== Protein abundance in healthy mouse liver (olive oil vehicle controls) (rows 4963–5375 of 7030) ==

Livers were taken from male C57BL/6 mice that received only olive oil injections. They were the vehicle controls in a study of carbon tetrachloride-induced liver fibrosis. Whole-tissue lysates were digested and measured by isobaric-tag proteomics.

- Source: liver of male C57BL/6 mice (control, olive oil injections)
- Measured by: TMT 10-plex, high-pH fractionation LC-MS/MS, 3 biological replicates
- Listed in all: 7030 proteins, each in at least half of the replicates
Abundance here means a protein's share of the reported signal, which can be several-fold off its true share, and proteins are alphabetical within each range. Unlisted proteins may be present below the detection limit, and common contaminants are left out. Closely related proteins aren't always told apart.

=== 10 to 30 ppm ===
- Abcg8, ATP-binding cassette sub-family G member 8
- Abi3, ABI gene family member 3
- Abitram, Protein Abitram
- Abtb2, Ankyrin repeat and BTB/POZ domain-containing protein 2
- Acot4, Peroxisomal succinyl-coenzyme A thioesterase
- Actn3, Alpha-actinin-3
- Adam23, Disintegrin and metalloproteinase domain-containing protein 23
- Adgre5, Adhesion G protein-coupled receptor E5
- Adgrf5, Adhesion G protein-coupled receptor F5
- Adprm, Manganese-dependent ADP-ribose/CDP-alcohol diphosphatase
- Agap3, Arf-GAP with GTPase, ANK repeat and PH domain-containing protein 3
- Ak1, Adenylate kinase isoenzyme 1
- Aldh18a1, Delta-1-pyrroline-5-carboxylate synthase
- Aldh3b1, Aldehyde dehydrogenase family 3 member B1
- Alg12, Dol-P-Man:Man(7)GlcNAc(2)-PP-Dol alpha-1,6-mannosyltransferase
- Anapc2, Anaphase-promoting complex subunit 2
- Anapc7, Anaphase-promoting complex subunit 7
- Angptl6, Angiopoietin-related protein 6
- Anxa13, Annexin A13
- Apcs, Serum amyloid P-component
- Aplp2, Amyloid beta precursor like protein 2
- Apobr, Apolipoprotein B receptor
- Apoc4, Apolipoprotein C-IV
- Apof, Apolipoprotein F
- Aqp1, Aquaporin-1
- Aqp11, Aquaporin-11
- Arhgap25, Rho GTPase-activating protein 25
- Arhgef16, Rho guanine nucleotide exchange factor 16
- Arl6ip4, ADP-ribosylation factor-like protein 6-interacting protein 4
- Armcx3, Armadillo repeat-containing X-linked protein 3
- Asf1a/Asf1b, Histone chaperone ASF1A
- Atg2b, Autophagy-related protein 2 homolog B
- Atp6ap1, V-type proton ATPase subunit S1
- Atp6v1g1, V-type proton ATPase subunit G 1
- Atp7a, Copper-transporting ATPase 1
- Bcar3, Breast cancer anti-estrogen resistance protein 3 homolog
- Bckdk, Branched-chain alpha-ketoacid dehydrogenase kinase
- Bid, BH3-interacting domain death agonist
- Bin3, Bridging integrator 3
- Bloc1s1, Biogenesis of lysosome-related organelles complex 1 subunit 1
- Bloc1s5, Biogenesis of lysosome-related organelles complex 1 subunit 5
- Bop1, Ribosome biogenesis protein BOP1
- Borcs5, BLOC-1-related complex subunit 5
- Borcs7, BLOC-1-related complex subunit 7
- Brd8, Bromodomain-containing protein 8
- C1galt1, Glycoprotein-N-acetylgalactosamine 3-beta-galactosyltransferase 1
- C1galt1c1, C1GALT1-specific chaperone 1
- C9orf72, Guanine nucleotide exchange factor C9orf72 homolog
- Cacul1, CDK2-associated and cullin domain-containing protein 1
- Cant1, Soluble calcium-activated nucleotidase 1
- Caskin2, Caskin-2
- Cbr3, Carbonyl reductase [NADPH] 3
- Ccdc86, Coiled-coil domain-containing protein 86
- Ccnd1, G1/S-specific cyclin-D1
- Ccndbp1, Cyclin-D1-binding protein 1
- Ccnk, Cyclin-K
- Cd63, CD63 antigen
- Cd68, Macrosialin
- Cd9, CD9 antigen
- Cdadc1, Cytidine and dCMP deaminase domain-containing protein 1
- Cdc42se1, CDC42 small effector protein 1
- Cdk4, Cyclin-dependent kinase 4
- Cdkn1b, Cyclin-dependent kinase inhibitor 1B
- Ceacam1, Cell adhesion molecule CEACAM1
- Cebpb, CCAAT/enhancer-binding protein beta
- Cep170b, Centrosomal protein of 170 kDa protein B
- Cetn2, Centrin-2
- Cftr, Cystic fibrosis transmembrane conductance regulator
- Chchd7, Coiled-coil-helix-coiled-coil-helix domain-containing protein 7
- Chd1, Chromodomain-helicase-DNA-binding protein 1
- Chmp4b, Charged multivesicular body protein 4b
- Chmp7, Charged multivesicular body protein 7
- Cirbp, Cold-inducible RNA-binding protein
- Clcn7, H(+)/Cl(-) exchange transporter 7
- Cldn3, Claudin-3
- Cldn5, Claudin-5
- Clec14a, C-type lectin domain family 14 member A
- Cln5, Bis(monoacylglycero)phosphate synthase CLN5
- Clns1a, Methylosome subunit pICln
- Cnnm4, Metal transporter CNNM4
- Cnot3, CCR4-NOT transcription complex subunit 3
- Cnpy4, Protein canopy homolog 4
- Coa6, Cytochrome c oxidase assembly factor 6 homolog
- Colec11, Collectin-11
- Commd5, COMM domain-containing protein 5
- Cox11, Cytochrome c oxidase assembly protein COX11, mitochondrial
- Cpb2, Carboxypeptidase B2
- Cpn1, Carboxypeptidase N catalytic chain
- Cpn2, Carboxypeptidase N subunit 2
- Cxcl12, Stromal cell-derived factor 1
- Cxxc1, CXXC-type zinc finger protein 1
- Cyp17a1, Steroid 17-alpha-hydroxylase/17,20 lyase
- Cyria, CYFIP-related Rac1 interactor A
- Cyth3, Cytohesin-3
- D17h6s53e, Uncharacterized protein C6orf47 homolog
- Dalrd3, DALR anticodon-binding domain-containing protein 3
- Dcaf5, DDB1- and CUL4-associated factor 5
- Dctpp1, dCTP pyrophosphatase 1
- Dcun1d5, DCN1-like protein 5
- Ddhd1, Phospholipase DDHD1
- Ddx20, Probable ATP-dependent RNA helicase DDX20
- Dennd1a, DENN domain-containing protein 1A
- Dffa, DNA fragmentation factor subunit alpha
- Dgkq, Diacylglycerol kinase theta
- Dhrs13, Dehydrogenase/reductase SDR family member 13
- Dis3l, DIS3-like exonuclease 1
- Dlg3, Disks large homolog 3
- Dmxl2, DmX-like protein 2
- Dnajc5, DnaJ homolog subfamily C member 5
- Dnase2, Deoxyribonuclease-2-alpha
- Dock8, Dedicator of cytokinesis protein 8
- Dpm3, Dolichol-phosphate mannosyltransferase subunit 3
- Dr1, Protein Dr1
- Dtnbp1, Dysbindin
- Dtwd1, tRNA-uridine aminocarboxypropyltransferase 1
- Dvl1, Segment polarity protein dishevelled homolog DVL-1
- Dxo, Decapping and exoribonuclease protein
- Dym, Dymeclin
- Ebag9, Receptor-binding cancer antigen expressed on SiSo cells
- Ehbp1, EH domain-binding protein 1
- Eif1a, Eukaryotic translation initiation factor 1A
- Elmo2, Engulfment and cell motility protein 2
- Enpp2, Autotaxin
- Eogt, EGF domain-specific O-linked N-acetylglucosamine transferase
- Epb41l3, Band 4.1-like protein 3
- Epn2, Epsin-2
- Etnk1, Ethanolamine kinase 1
- Exd2, Exonuclease 3'-5' domain-containing protein 2
- Extl2, Exostosin-like 2
- Fabp3, Fatty acid-binding protein, heart
- Fabp7, Fatty acid-binding protein, brain
- Fam20c, Extracellular serine/threonine protein kinase FAM20C
- Fam50a, Protein FAM50A
- Fbln5, Fibulin-5
- Fbxl8, F-box/LRR-repeat protein 8
- Fbxw11/Btrc, F-box/WD repeat-containing protein 11
- Fdx2, Ferredoxin-2, mitochondrial
- Fer, Tyrosine-protein kinase Fer
- Fkbp1a, Peptidyl-prolyl cis-trans isomerase FKBP1A
- Fntb, Protein farnesyltransferase subunit beta
- Foxp4, Forkhead box protein P4
- Frmd8, FERM domain-containing protein 8
- Fyb2, FYN-binding protein 2
- Fyn, Tyrosine-protein kinase Fyn
- Fzd8, Frizzled-8
- Gabarap, Gamma-aminobutyric acid receptor-associated protein
- Gabarapl1, Gamma-aminobutyric acid receptor-associated protein-like 1
- Gca, Grancalcin
- Gdpgp1, GDP-D-glucose phosphorylase 1
- Get1, Guided entry of tail-anchored proteins factor 1
- Gid8, Glucose-induced degradation protein 8 homolog
- Gjb2, Gap junction beta-2 protein
- Glce, D-glucuronyl C5-epimerase
- Glrx, Glutaredoxin-1
- Gmpr, GMP reductase 1
- Gnl2, Nucleolar GTP-binding protein 2
- Gnptg, N-acetylglucosamine-1-phosphotransferase subunit gamma
- Golph3l, Golgi phosphoprotein 3-like
- Gorasp1, Golgi reassembly-stacking protein 1
- Gpx7, Glutathione peroxidase 7
- Grk2, Beta-adrenergic receptor kinase 1
- Gtf2e2, General transcription factor IIE subunit 2
- Gtf3c2, General transcription factor 3C polypeptide 2
- H2-Ab1, H-2 class II histocompatibility antigen, A beta chain
- H2bu2/H2bc26, H2B.U histone 2
- Hamp/Hamp2, Hepcidin
- Haus5, HAUS augmin-like complex subunit 5
- Hdac10, Polyamine deacetylase HDAC10
- Heatr6, HEAT repeat-containing protein 6
- Hlcs, Biotin--protein ligase
- Hspa12a, Heat shock 70 kDa protein 12A
- Ifi27l2b, Interferon alpha-inducible protein 27-like protein 2B
- Ifitm2, Interferon-induced transmembrane protein 2
- Ighmbp2, DNA-binding protein SMUBP-2
- Il18, Interleukin-18
- Impa2, Inositol monophosphatase 2
- Ints14, Integrator complex subunit 14
- Irf2bp2, Interferon regulatory factor 2-binding protein 2
- Irf5, Interferon regulatory factor 5
- Kdm3b, Lysine-specific demethylase 3B
- Klhl9/Klhl13, Kelch-like protein 9
- Lcn2, Neutrophil gelatinase-associated lipocalin
- Lin7c, Protein lin-7 homolog C
- Lipc, Hepatic triacylglycerol lipase
- Lipt2, Octanoyl-[acyl-carrier-protein]:protein N-octanoyltransferase LIPT2, mitochondrial
- Llph, Protein LLP homolog
- Lman2l, VIP36-like protein
- Lmod1, Leiomodin-1
- Lnx2, Ligand of Numb protein X 2
- Lrch3, DISP complex protein LRCH3
- Lrrc3, Leucine-rich repeat-containing protein 3
- Lsm8, U6 snRNA-associated Sm-like protein LSm8
- Lyrm4, LYR motif-containing protein 4
- Mapda, N6-Methyl-AMP deaminase
- Marco, Macrophage receptor MARCO
- Mark2, Serine/threonine-protein kinase MARK2
- Mbnl1, Muscleblind-like protein 1
- Mdc1, Mediator of DNA damage checkpoint protein 1
- Meaf6, Chromatin modification-related protein MEAF6
- Med17, Mediator of RNA polymerase II transcription subunit 17
- Med22, Mediator of RNA polymerase II transcription subunit 22
- Mfge8, Lactadherin
- Mgrn1, E3 ubiquitin-protein ligase MGRN1
- Micos13, MICOS complex subunit MIC13
- Micu2, Calcium uptake protein 2, mitochondrial
- Mien1, Migration and invasion enhancer 1
- Mki67, Proliferation marker protein Ki-67
- Mkln1, Muskelin
- Mlst8, Target of rapamycin complex subunit LST8
- Mmp19, Matrix metalloproteinase-19
- Mob3b, MOB kinase activator 3B
- Mon1a, Vacuolar fusion protein MON1 homolog A
- Mpdu1, Mannose-P-dolichol utilization defect 1 protein
- Mrm3, rRNA methyltransferase 3, mitochondrial
- Mrpl23, Large ribosomal subunit protein uL23m
- Mrpl35, Large ribosomal subunit protein bL35m
- Mrps24, Small ribosomal subunit protein uS3m
- Mrps34, Small ribosomal subunit protein mS34
- Mtfr1, Mitochondrial fission regulator 1
- Mtrf1, Peptide chain release factor 1, mitochondrial
- Myorg, Myogenesis-regulating glycosidase
- Mzt1, Mitotic-spindle organizing protein 1
- Nagpa, N-acetylglucosamine-1-phosphodiester alpha-N-acetylglucosaminidase
- Ncoa1, Nuclear receptor coactivator 1
- Ndc1, Nucleoporin NDC1
- Ndrg1, Protein NDRG1
- Ndufb4, NADH dehydrogenase [ubiquinone] 1 beta subcomplex subunit 4
- Necab1, N-terminal EF-hand calcium-binding protein 1
- Nelfb, Negative elongation factor B
- Neo1, Neogenin
- Nfib, Nuclear factor 1 B-type
- Nme7, Nucleoside diphosphate kinase homolog 7
- Nop53, Ribosome biogenesis protein NOP53
- Npr1, Atrial natriuretic peptide receptor 1
- Nr1h4, Bile acid receptor
- Nrbf2, Nuclear receptor-binding factor 2
- Nubp1, Cytosolic Fe-S cluster assembly factor NUBP1
- Nudt16l1, Tudor-interacting repair regulator protein
- Ogn, Mimecan
- P01631, Ig kappa chain V-II region 26-10
- P01799, Ig heavy chain V-III region ABE-47N
- P01843, Ig lambda-1 chain C region
- Pafah1b3, Platelet-activating factor acetylhydrolase IB subunit alpha1
- Pbxip1, Pre-B-cell leukemia transcription factor-interacting protein 1
- Pcm1, Pericentriolar material 1 protein
- Pcnt, Pericentrin
- Pex10, Peroxisome biogenesis factor 10
- Pex13, Peroxisomal membrane protein PEX13
- Pfkfb2, 6-phosphofructo-2-kinase/fructose-2,6-bisphosphatase 2
- Pgs1, CDP-diacylglycerol--glycerol-3-phosphate 3-phosphatidyltransferase, mitochondrial
- Phldb1, Pleckstrin homology-like domain family B member 1
- Pigb, GPI alpha-1,2-mannosyltransferase 3
- Pigk, GPI-anchor transamidase
- Pip4k2a, Phosphatidylinositol 5-phosphate 4-kinase type-2 alpha
- Pkd2, Polycystin-2
- Pla2g15, Lysosomal phospholipase A and acyltransferase
- Pld3, 5'-3' exonuclease PLD3
- Plin5, Perilipin-5
- Pofut1, GDP-fucose protein O-fucosyltransferase 1
- Pold1, DNA polymerase delta catalytic subunit
- Pold3, DNA polymerase delta subunit 3
- Polg, DNA polymerase subunit gamma-1
- Polr2d, DNA-directed RNA polymerase II subunit RPB4
- Pphln1, Periphilin-1
- Ppic, Peptidyl-prolyl cis-trans isomerase C
- Ppil3, Peptidyl-prolyl cis-trans isomerase-like 3
- Ppil4, Peptidyl-prolyl cis-trans isomerase-like 4
- Ppm1l, Protein phosphatase 1L
- Ppp1r37, Protein phosphatase 1 regulatory subunit 37
- Prg2, Bone marrow proteoglycan
- Prkrip1, PRKR-interacting protein 1
- Prrc2b, Protein PRRC2B
- Psmb9, Proteasome subunit beta type-9
- Psph, Phosphoserine phosphatase
- Ptdss1, Phosphatidylserine synthase 1
- Ptgfrn, Prostaglandin F2 receptor negative regulator
- Ptprg, Receptor-type tyrosine-protein phosphatase gamma
- Pwp2, Periodic tryptophan protein 2 homolog
- Pycr2/Pycr1, Pyrroline-5-carboxylate reductase 2
- Pyroxd1, Pyridine nucleotide-disulfide oxidoreductase domain-containing protein 1
- Q3TEI4, Uncharacterized protein C15orf39 homolog
- Q8WUR0, Protein C19orf12 homolog
- Q9CWB7, Glutaredoxin-like protein C5orf63 homolog
- Q9CYS6, Uncharacterized protein C2orf72 homolog
- Q9D937, Uncharacterized protein C11orf98 homolog
- Qtrt1, Queuine tRNA-ribosyltransferase catalytic subunit 1
- Rab11fip1, Rab11 family-interacting protein 1
- Rab13, Ras-related protein Rab-13
- Rab3d, Ras-related protein Rab-3D
- Rad17, Cell cycle checkpoint protein RAD17
- Rad54l2, Helicase ARIP4
- Rala, Ras-related protein Ral-A
- Ranbp6, Ran-binding protein 6
- Rb1cc1, RB1-inducible coiled-coil protein 1
- Rbbp7, Histone-binding protein RBBP7
- Rbck1, RanBP-type and C3HC4-type zinc finger-containing protein 1
- Rbmx, RNA-binding motif protein, X chromosome
- Rel, Proto-oncogene c-Rel
- Rerg, Ras-related and estrogen-regulated growth inhibitor
- Retnlg, Resistin-like gamma
- Rfc3, Replication factor C subunit 3
- Rhob, Rho-related GTP-binding protein RhoB
- Rnf130/Rnf150, E3 ubiquitin-protein ligase RNF130
- Rnf181, E3 ubiquitin-protein ligase RNF181
- Rnf31, E3 ubiquitin-protein ligase RNF31
- Rpa3, Replication protein A 14 kDa subunit
- Rpf2, Ribosome production factor 2 homolog
- Rpl7l1, Large ribosomal subunit protein uL30-like 1
- Rps6kc1, Ribosomal protein S6 kinase delta-1
- Rreb1, Ras-responsive element-binding protein 1
- Rsrc2, Arginine/serine-rich coiled-coil protein 2
- S100a6, Protein S100-A6
- Saa1/Saa2, Serum amyloid A-1 protein
- Saal1, Protein SAAL1
- Scaf8, SR-related and CTD-associated factor 8
- Sco2, Protein SCO2 homolog, mitochondrial
- Sdc1, Syndecan-1
- Sdf2, Stromal cell-derived factor 2
- Sfr1, Swi5-dependent recombination DNA repair protein 1 homolog
- Sh3kbp1, SH3 domain-containing kinase-binding protein 1
- Shb, SH2 domain-containing adapter protein B
- Slc12a2, Solute carrier family 12 member 2
- Slc17a5, Sialin
- Slc17a9, Voltage-gated purine nucleotide uniporter SLC17A9
- Slc22a7, Solute carrier family 22 member 7
- Slc30a1, Proton-coupled zinc antiporter SLC30A1
- Slc31a1, High affinity copper uptake protein 1
- Slc35f6, Solute carrier family 35 member F6
- Slc38a4, Sodium-coupled neutral amino acid transporter 4
- Slc38a7, Sodium-coupled neutral amino acid transporter 7
- Slc39a4, Zinc transporter ZIP4
- Slc39a7, Zinc transporter SLC39A7
- Slc40a1, Ferroportin
- Slc6a9, Sodium- and chloride-dependent glycine transporter 1
- Slc9a9, Sodium/hydrogen exchanger 9
- Smg5, Nonsense-mediated mRNA decay factor SMG5
- Smpdl3a, Cyclic GMP-AMP phosphodiesterase SMPDL3A
- Sms, Spermine synthase
- Sntb2, Beta-2-syntrophin
- Snx15, Sorting nexin-15
- Snx29, Sorting nexin-29
- Sp110, Sp110 nuclear body protein
- Spcs3, Signal peptidase complex subunit 3
- Spout1, 28S rRNA (uridine-N(3))-methyltransferase
- Spp2, Secreted phosphoprotein 24
- Spryd7, SPRY domain-containing protein 7
- Srfbp1, Serum response factor-binding protein 1
- Ssr1, Translocon-associated protein subunit alpha
- Ssr2, Translocon-associated protein subunit beta
- Stk10, Serine/threonine-protein kinase 10
- Stk25, Serine/threonine-protein kinase 25
- Sumf2, Inactive C-alpha-formylglycine-generating enzyme 2
- Sumo3, Small ubiquitin-related modifier 3
- Synj2bp, Synaptojanin-2-binding protein
- Tab1, TGF-beta-activated kinase 1 and MAP3K7-binding protein 1
- Tbc1d22a, TBC1 domain family member 22A
- Tcn2, Transcobalamin-2
- Thbd, Thrombomodulin
- Thtpa, Thiamine-triphosphatase
- Timm13, Mitochondrial import inner membrane translocase subunit Tim13
- Tlr2, Toll-like receptor 2
- Tmem161b, Transmembrane protein 161B
- Tmem165, Putative divalent cation/proton antiporter TMEM165
- Tmem245, Transmembrane protein 245
- Tmem256, Transmembrane protein 256
- Tmem86b, Lysoplasmalogenase TMEM86B
- Tnfaip8l2, Tumor necrosis factor alpha-induced protein 8-like protein 2
- Tnnt3, Troponin T, fast skeletal muscle
- Tom1l2, TOM1-like protein 2
- Tomm7, Mitochondrial import receptor subunit TOM7 homolog
- Tor1b, Torsin-1B
- Tpcn1, Two pore calcium channel protein 1
- Tpd52l1, Tumor protein D53
- Tpst1, Protein-tyrosine sulfotransferase 1
- Tpst2, Protein-tyrosine sulfotransferase 2
- Trappc9, Trafficking protein particle complex subunit 9
- Trim32, E3 ubiquitin-protein ligase TRIM32
- Trp53i11, Tumor protein p53-inducible protein 11
- Tspan14, Tetraspanin-14
- Ttc33, Tetratricopeptide repeat protein 33
- Tut1, Speckle targeted PIP5K1A-regulated poly(A) polymerase
- Txndc15, Thioredoxin domain-containing protein 15
- Txnrd3, Thioredoxin reductase 3
- Tyk2, Non-receptor tyrosine-protein kinase TYK2
- Ubac1, Ubiquitin-associated domain-containing protein 1
- Ube2f, NEDD8-conjugating enzyme UBE2F
- Ube2q1, Ubiquitin-conjugating enzyme E2 Q1
- Ubl5, Ubiquitin-like protein 5
- Ubxn8, UBX domain-containing protein 8
- Uhrf2, E3 ubiquitin-protein ligase UHRF2
- Usp46/Usp12, Ubiquitin carboxyl-terminal hydrolase 46
- Utp15, U3 small nucleolar RNA-associated protein 15 homolog
- Vangl1, Vang-like protein 1
- Vezt, Vezatin
- Vipas39, Spermatogenesis-defective protein 39 homolog
- Virma, Protein virilizer homolog
- Vma12, Vacuolar ATPase assembly protein VMA12
- Vps13b, Intermembrane lipid transfer protein VPS13B
- Vrk1, Serine/threonine-protein kinase VRK1
- Vrk3, Serine/threonine-protein kinase VRK3
- Wdfy2, WD repeat and FYVE domain-containing protein 2
- Wdr4, tRNA (guanine-N(7)-)-methyltransferase non-catalytic subunit WDR4
- Wdr41, WD repeat-containing protein 41
- Wdr46, WD repeat-containing protein 46
- Whr1, Winged helix repair factor 1
- Wipf3, WAS/WASL-interacting protein family member 3
- Xpc, DNA repair protein complementing XP-C cells homolog
- Yap1, Transcriptional coactivator YAP1
- Zfand2b, AN1-type zinc finger protein 2B
- Zgpat, Zinc finger CCCH-type with G patch domain-containing protein
- Zhx1, Zinc fingers and homeoboxes protein 1
- Znf318, Zinc finger protein 318
- Zswim8, Zinc finger SWIM domain-containing protein 8